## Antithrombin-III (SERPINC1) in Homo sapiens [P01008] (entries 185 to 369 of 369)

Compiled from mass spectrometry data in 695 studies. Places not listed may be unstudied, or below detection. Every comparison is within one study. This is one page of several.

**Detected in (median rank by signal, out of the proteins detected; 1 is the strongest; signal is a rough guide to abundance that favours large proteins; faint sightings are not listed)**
- Ewing sarcoma xenograft tumors (Homo sapiens with Mus musculus)	rank 1200 of 5600 (1 study)
- skeletal muscle	rank 770 of 2300 (14 studies, middle half 530 to 1100)
- gingiva	rank 630 of 1400 (1 study)
- colorectal adenoma	rank 1200 of 5200 (2 studies, 850 to 1600)
- oral squamous cell carcinoma tissue	rank 700 of 1700 (1 study)
- melanoma tumor	rank 890 of 2700 (1 study)
- platelets	rank 980 of 3300 (6 studies, 460 to 1600)
- epithelium overlying fibroblastic foci	rank 860 of 2500 (1 study)
- neutrophils	rank 1100 of 3900 (2 studies, 920 to 1200)
- right ventricle myocardium	rank 890 of 2600 (1 study)
- primary hepatocytes	rank 1200 of 4900 (3 studies, 1200 to 1300)
- tonsil	rank 1000 of 3600 (2 studies, 1000 to 1100)
- honeycomb cyst airway	rank 1000 of 3500 (1 study)
- gut microbiome (microbial community with Homo sapiens)	rank 500 of 790 (1 study)
- metastatic tumor	rank 840 of 2100 (1 study)
- gastric tumor stroma	rank 720 of 1500 (1 study)
- amnion	rank 870 of 2100 (1 study)
- lung alveoli	rank 780 of 1700 (1 study)
- skin tumor	rank 1500 of 6500 (1 study)
- adipose tissue mast cells	rank 1100 of 3000 (1 study)
- skin mast cells	rank 1200 of 2900 (1 study)
- blood platelets	rank 1300 of 3200 (3 studies, 540 to 1400)
- upper respiratory tract swabs (Homo sapiens with Severe acute respiratory syndrome coronavirus 2)	rank 780 of 1200 (1 study)
- cerebral cortex	rank 1800 of 5600 (3 studies, 1500 to 2300)
- pancreatic islets	rank 1800 of 5200 (2 studies, 770 to 2800)
- distal colon	rank 980 of 1600 (1 study)
- proximal colon	rank 1000 of 1600 (1 study)
- naive T cells	rank 1900 of 5400 (1 study)
- placenta	rank 1000 of 1600 (3 studies, 890 to 1300)
- lung airway cells	rank 1000 of 1500 (1 study)
- terminal ileum	rank 1000 of 1500 (1 study)
- esophageal epithelium	rank 1400 of 2500 (1 study)
- anus	rank 1400 of 2600 (1 study)
- gastric tumor tissue immune cells	rank 1100 of 1600 (1 study)
- Huh7 xenograft tumor (Homo sapiens with Mus musculus)	rank 1900 of 4400 (1 study)
- exocrine pancreas	rank 2300 of 6700 (1 study)
- small airway	rank 1500 of 2600 (1 study)
- appendix	rank 1300 of 2000 (1 study)
- memory T cells	rank 2300 of 5500 (1 study)
- peripheral blood mononuclear cells	rank 2500 of 6500 (2 studies, 2400 to 2700)
- blood neutrophils	rank 1700 of 2800 (5 studies, 650 to 3100)
- frontal lobe	rank 1700 of 3000 (1 study)
- occipital artery	rank 2100 of 4200 (1 study)
- frontal cortex	rank 2600 of 5500 (2 studies, 2600 to 2700)
- temporal artery	rank 2300 of 4200 (1 study)
- olfactory bulb	rank 2000 of 3000 (2 studies, 1900 to 2100)
- testis	rank 2300 of 3900 (2 studies, 1000 to 3500)
- cardiac organoids	rank 2300 of 3900 (1 study)
- dorsolateral prefrontal cortex	rank 2000 of 2800 (1 study)
- cerebellum	rank 2300 of 3700 (3 studies, 1900 to 2600)
- hippocampus	rank 2400 of 4100 (2 studies, 2300 to 2500)
- prefrontal cortex	rank 3500 of 8500 (1 study)
- spleen	rank 2200 of 3200 (1 study)
- substantia nigra	rank 2800 of 5000 (2 studies, 2400 to 3100)
- CA1 region of hippocampus	rank 2900 of 5300 (1 study)
- white matter	rank 3800 of 6900 (1 study)
- perirhinal cortex	rank 3400 of 4900 (1 study)
- peripheral blood AML blasts	rank 3800 of 5500 (1 study)
- mobilized peripheral blood CD34+ cells	rank 5700 of 8300 (1 study)

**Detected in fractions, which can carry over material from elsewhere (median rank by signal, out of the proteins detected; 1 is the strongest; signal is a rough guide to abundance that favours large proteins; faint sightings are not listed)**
- dental calculus, insoluble fraction (microbial community with Homo sapiens)	rank 4 of 290 (1 study)
- amniotic fluid, depleted of abundant proteins (Homo sapiens with Human cytomegalovirus)	rank 13 of 960 (1 study)
- blood plasma, depleted of abundant proteins (Homo sapiens with Salmonella enterica)	rank 9 of 350 (1 study)
- blood plasma, perchloric acid-soluble fraction	rank 15 of 660 (1 study)
- bronchoalveolar lavage fluid, depleted of abundant proteins	rank 23 of 1200 (2 studies, 18 to 28)
- blood plasma, depleted of abundant proteins	rank 16 of 440 (44 studies, middle half 12 to 22)
- kidney machine perfusate, depleted of abundant proteins	rank 19 of 600 (1 study)
- blood, depleted of abundant proteins	rank 21 of 710 (1 study)
- synovial fluid, depleted of abundant proteins	rank 15 of 350 (1 study)
- vitreous humor, depleted of abundant proteins	rank 12 of 210 (1 study)
- cerebrospinal fluid, depleted of abundant proteins	rank 22 of 730 (4 studies, 13 to 36)
- ascites, depleted of abundant proteins	rank 18 of 420 (1 study)
- blood serum, depleted of abundant proteins	rank 23 of 420 (21 studies, middle half 20 to 29)
- HepG2 cells, culture medium	rank 40 of 1100 (1 study)
- aqueous humor, depleted of abundant proteins	rank 32 of 530 (1 study)
- aorta, heparin cation exchange peak	rank 61 of 1900 (1 study)
- blood serum, extracellular vesicles (Homo sapiens with Mycobacterium tuberculosis)	rank 28 of 390 (1 study)
- hemodialysis filter membrane eluate, eluate	rank 51 of 1000 (1 study)
- cerebrospinal fluid, extracellular vesicles	rank 70 of 1300 (1 study)
- urine, extracellular vesicles	rank 84 of 1700 (5 studies, 32 to 240)
- ascites, soluble fraction	rank 41 of 380 (1 study)
- ascites, extracellular vesicles	rank 90 of 1600 (2 studies, 50 to 130)
- cord blood plasma, depleted of abundant proteins	rank 28 of 140 (1 study)
- blood plasma, extracellular vesicles (Homo sapiens with Leishmania infantum)	rank 44 of 300 (1 study)
- aortic valve, core matrisome extract	rank 71 of 740 (1 study)
- blood serum, pH 3 aqueous phase fraction	rank 31 of 130 (1 study)
- skin, cellular extract	rank 110 of 1500 (1 study)
- blood serum, pH 11 aqueous phase fraction	rank 41 of 180 (1 study)
- pericardial fluid, depleted of abundant proteins	rank 61 of 380 (1 study)
- blood plasma, extracellular vesicles	rank 90 of 780 (14 studies, middle half 50 to 140)
- blood serum, extracellular vesicles	rank 82 of 580 (2 studies, 27 to 140)
- primary hepatocytes, culture medium	rank 100 of 870 (1 study)
- platelets, secretome	rank 160 of 1900 (1 study)
- amniotic fluid, extracellular vesicles	rank 220 of 3400 (3 studies, 180 to 330)
- wound fluid, peptide fraction (<30 kDa filtrate)	rank 110 of 840 (1 study)
- leukocyte- and platelet-rich fibrin, culture medium	rank 120 of 900 (1 study)
- aorta, whole extract	rank 150 of 1200 (1 study)
- cerebrospinal fluid, bead-enriched fraction	rank 140 of 880 (1 study)
- aorta, anion exchange early peak	rank 160 of 1200 (1 study)
- liver, microsomes	rank 300 of 3800 (1 study)
- aorta, anion exchange late peak	rank 170 of 1200 (1 study)
- retina, extracellular vesicles	rank 210 of 1300 (1 study)
- salivary pellicle, 3-min pellicle	rank 130 of 440 (1 study)
- carotid atherosclerotic plaque, extracellular vesicles	rank 200 of 980 (2 studies, 180 to 220)
- breast adipose tissue, extracellular vesicles	rank 310 of 2300 (1 study)
- stomach, ultrafiltrate below 10 kDa	rank 260 of 1700 (1 study)
- lung, insoluble fraction	rank 260 of 1400 (1 study)
- gastric mucus, mucus	rank 240 of 970 (1 study)
- retina, lysis buffer extract	rank 570 of 4400 (1 study)
- kidney tubulointerstitium, extracellular matrix-enriched fraction	rank 340 of 1500 (1 study)
- glomerulus, extracellular matrix-enriched fraction	rank 290 of 1100 (1 study)
- lung, soluble fraction	rank 420 of 2300 (1 study)
- hippocampus, lysis buffer extract	rank 710 of 4300 (1 study)
- liver, low-speed pellet	rank 680 of 3600 (1 study)
- retina, RIPA buffer extract	rank 950 of 4600 (1 study)
- hippocampus, RIPA buffer extract	rank 1100 of 4200 (1 study)
- metastatic melanoma tissue, extracellular vesicles	rank 1400 of 6000 (1 study)
- cerebral cortex, microvessels	rank 1500 of 6100 (1 study)

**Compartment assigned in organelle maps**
- plasma membrane	liver

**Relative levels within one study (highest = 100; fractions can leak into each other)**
- hepatocytes 100, Kupffer cells 4
- dermis 100, stratum corneum 58, subcutis 57, epidermis 15
- skull 100, vertebra 51, pelvis 35
- stromal vascular fraction 100, white adipose tissue 21, adipocytes 9
- gastric tumor stroma 100, gastric tumor tissue immune cells 43, gastric tumor tissue 34
- dermal interstitial fluid 100, blood plasma 90, red blood cells 1
- fractions of aorta: heparin cation exchange peak 100, whole extract 37, anion exchange late peak 31

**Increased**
- aortic valve tissue from human patients; severe calcific aortic stenosis vs non-stenotic controls: 1.8× (n=9)
- cerebrospinal fluid from human patients; subarachnoid hemorrhage vs control: 1.6× (n=4)
- esophageal biopsies from people; active eosinophilic esophagitis vs controls without active disease: 1.7× (n=15)
- esophageal epithelial biopsies from adults; eosinophilic esophagitis vs healthy control: 3.3× (n=10)
- left ventricular myocardium of adult women; non-peripartum cardiomyopathy vs healthy donors: 1.4× (n=4)
- fresh-frozen tumour tissue from patients with liver or bile duct cancers; hepatocellular carcinoma vs intrahepatic cholangiocarcinoma on normal liver: 3.2× (n=6)
- formalin-fixed paraffin-embedded pancreas tissue from people; pancreatic ductal adenocarcinoma vs normal: 2.3× (n=9)
- right ventricular myocardium of human hearts; HFrEF with right ventricular dysfunction vs non-failing donor hearts: 2.1× (n=10)
- post-mortem middle temporal lobe grey matter from human donors; early-onset Alzheimer's disease vs age-matched cognitively unimpaired younger controls: 1.7× (n=11)
- post-mortem middle temporal lobe grey matter from human donors; late-onset Alzheimer's disease vs age-matched cognitively unimpaired older controls: 1.6× (n=31)
- urine of adult people; CKD stage 3 vs healthy controls: 13× (n=6)
- urine of adult people; CKD stage 5 vs healthy controls: 28× (n=6)
- urine of adult people; CKD stage 5 vs CKD stage 1: 8.1× (n=9)
- urine of people in living kidney transplantation; recipients 4 weeks after transplantation vs donors before transplantation: 3.9× (n=23)
- tissue-engineered human veins; reconditioning with whole blood vs decellularized: 2.9× (n=15)

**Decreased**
- adrenal gland tissue from children; adrenocortical tumour vs normal adrenal tissue: 2.4× (n=32)
- large extracellular vesicles isolated from blood plasma of healthy adults; 7 days storage vs immediate processing, citrate tube: 7.2× (n=3)
- circulating extracellular vesicles from blood plasma of preterm neonates vs circulating extracellular vesicles from blood plasma of term neonates; preterm vs term birth, on day 1 of life: 1.6× (n=5)
- blood serum from human donors vs blood plasma from human donors; serum vs plasma: 2.5× (n=72)
- high-abundance-protein-depleted serum from adult humans; COVID-19 patients vs healthy controls: 1.4× (n=7)
- surgically resected breast tissue from patients with triple-negative breast cancer; triple-negative breast tumor vs matched adjacent non-tumor tissue: 10× (n=9)
- formalin-fixed paraffin-embedded tissue from colorectal cancer patients; primary colorectal cancer tumour vs normal colon tissue: 1.6× (n=16)
- colon tissue of patients with metastatic colorectal cancer; primary colorectal carcinoma vs normal adjacent mucosa: 2.7× (n=4)
- colon tissue from colorectal cancer patients; colorectal cancer tumor vs adjacent normal tissue: 1.5× (n=45)
- colorectal adenocarcinoma tissue of colorectal cancer patients vs colonic mucosa of colorectal cancer patients; colorectal adenocarcinoma vs matched benign colonic mucosa: 1.5× (n=15)
- 3D spheroids of primary human hepatocytes; serum-free substitute vs fetal bovine serum at seeding, 1 week culture: 1.5× (n=4)
- 3D spheroids of primary human hepatocytes; serum-free substitute vs fetal bovine serum at seeding, 2 weeks culture: 1.6× (n=4)
- 3D spheroids of primary human hepatocytes; serum-free substitute vs fetal bovine serum at seeding, 3 weeks culture: 1.8× (n=4)
- RIPA-soluble protein fraction of human liver tissue; severe alcohol-related hepatitis vs healthy liver: 2.5× (n=11)
- RIPA-soluble protein fraction of human liver tissue; severe alcohol-related hepatitis vs alcohol-related cirrhosis: 1.6× (n=12)
- RIPA-insoluble protein fraction of human liver tissue; severe alcohol-related hepatitis vs healthy liver: 2.4× (n=11)
- surgically resected lung tissue from lung adenocarcinoma patients; lung adenocarcinoma vs matched adjacent normal lung: 2.6× (n=22)
- lung tissue of non-small cell lung cancer patients; lung tumor vs normal tumor-adjacent tissue: 1.7× (n=25)
- WHO grade I meningioma tumour tissue from patients; formalin-fixed paraffin-embedded vs fresh frozen preservation: 1.7× (n=8)
- prostate tissue from men after radical prostatectomy; prostate cancer (all five grades pooled) vs benign prostatic hyperplasia: 3.2× (n=5)
- skin biopsies of human volunteers and psoriasis patients; psoriatic lesional skin vs healthy skin: 2.4× (n=5)
- skin biopsies of human volunteers and psoriasis patients; lesional vs normally looking skin of psoriasis patients: 1.8× (n=5)

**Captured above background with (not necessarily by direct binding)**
- streptavidin-bead pull-downs from pooled human blood plasma; OxPAPC liposome pull-down vs PAPC liposome pull-down, CHAPS eluate: 3.4× (n=3)
- streptavidin-bead pull-downs from pooled human blood plasma; OxPAPC liposome pull-down vs PAPC liposome pull-down, SDS eluate: 4.3× (n=3)
- human serum proteins bound to EndoTAG-1 liposomes; UV photo-crosslinked vs non-crosslinked: 4.6× (n=6, technical repeats)

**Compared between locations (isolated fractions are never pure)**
- Homo sapiens; primary adipocytes vs stromal vascular fraction: 11× lower (n=7)
- guanidine-HCl extracts of thoracic aortic aneurysm tissue from patients; heparin cation exchange peak vs protein extract: 2.5× higher (n=4)
- Homo sapiens ascites; EV-rich SEC fraction vs bulk protein SEC fraction: 5.6× lower (n=12)
- extracellular vesicles isolated by density gradient from postmortem brain tissue of individuals with Alzheimer's disease; density fraction 4 (endo-lysosomal-enriched EVs) vs fraction 1 (plasma membrane-enriched EVs): 2.2× lower (n=8)
- extracellular vesicles isolated by density gradient from postmortem brain tissue of individuals with Alzheimer's disease; density fraction 8 vs fraction 1: 3.5× lower (n=5)
- archival FFPE triple-negative breast cancer tissue, laser-microdissected cellular neighborhoods; immune-enriched vs tumor-enriched cellular neighborhood: 3.7× higher (n=4)
- cortical brain tissue of healthy adult humans; isolated cerebral vessels vs bulk cortical tissue: 3.3× higher (n=4)
- Homo sapiens cerebrospinal fluid; extracellular vesicles vs input CSF: 3.3× lower (n=2, technical repeats)
- Homo sapiens; cultured fibroblasts vs cultured keratinocytes: 5× higher (n=5)
- Homo sapiens; tumor cell regions vs cancer-associated fibroblast regions: 3× lower (n=3)
- FFPE IDH-wild-type glioblastoma tissue sections; yellow vs red HAVOC partition: 1.9× higher (n=3)
- Homo sapiens; hepatic stellate cells vs hepatocytes: quantified only in Hepatocytes (n=3)
- Homo sapiens; liver sinusoidal endothelial cells vs hepatocytes: quantified only in Hepatocytes (n=3)
- Homo sapiens; stroma vs tumor epithelium: 3× higher (n=15)
- Homo sapiens; red blood cells vs dermal interstitial fluid: 1700× lower (n=5)
- Homo sapiens; skull vs pelvis: 2.1× higher (n=15)
- Homo sapiens; skull vs vertebra: 1.6× higher (n=15)
- Homo sapiens; subacromial bursa vs supraspinatus tendon: 2.7× lower (n=7)
- Homo sapiens; whole adipose tissue vs stromal vascular fraction: 4.6× lower (n=7)

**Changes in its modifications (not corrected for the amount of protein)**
- S68 phosphorylation (P01008): left ventricle myocardium of adult humans; advanced heart failure vs non-failing control: 2.4× higher (n=8)